# Os03g0376100 protein (Os03g0376100), Oryza sativa

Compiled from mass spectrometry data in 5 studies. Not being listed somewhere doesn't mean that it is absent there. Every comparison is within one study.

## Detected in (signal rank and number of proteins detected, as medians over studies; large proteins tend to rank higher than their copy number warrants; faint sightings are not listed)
- leaf  no. 2400 of 7500 (3 studies, 2300 to 2900)
- seedling  no. 2000 of 4200 (1 study)
- shoot  no. 2700 of 4300 (1 study)
- shoot (Oryza sativa with Rhizoctonia solani)  no. 2800 of 4300 (1 study)